Large ribosomal subunit protein uL4 (rplD) in Akkermansia muciniphila

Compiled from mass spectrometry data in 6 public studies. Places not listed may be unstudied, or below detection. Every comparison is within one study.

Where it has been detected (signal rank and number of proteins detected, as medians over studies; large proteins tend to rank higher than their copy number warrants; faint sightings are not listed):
- cultured cells — #110 of 1100 (4 studies, 53 to 790)
- feces (Mus musculus with Bacteroides caecimuris with Akkermansia muciniphila) — #1000 of 3900 (1 study)

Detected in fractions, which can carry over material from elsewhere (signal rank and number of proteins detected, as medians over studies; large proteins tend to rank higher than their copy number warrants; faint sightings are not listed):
- cultured cells, extracellular vesicles — #3 of 1200 (1 study)
- cultured cells, EV-free supernatant — #110 of 1000 (1 study)

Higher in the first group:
- feces of gnotobiotic mice colonized with Bacteroides caecimuris | added Akkermansia muciniphila vs Bacteroides caecimuris alone, in control mice | quantified only in wild type, +Akkermansia (n=6)
- feces of gnotobiotic mice colonized with Bacteroides caecimuris | added Akkermansia muciniphila vs Bacteroides caecimuris alone, in Hsp60-deleted mice | quantified only in Hsp60 deletion, +Akkermansia (n=6)

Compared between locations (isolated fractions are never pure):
- secreted fractions of Akkermansia muciniphila culture medium | extracellular vesicles vs EV-free supernatant | 2.7x higher (n=3)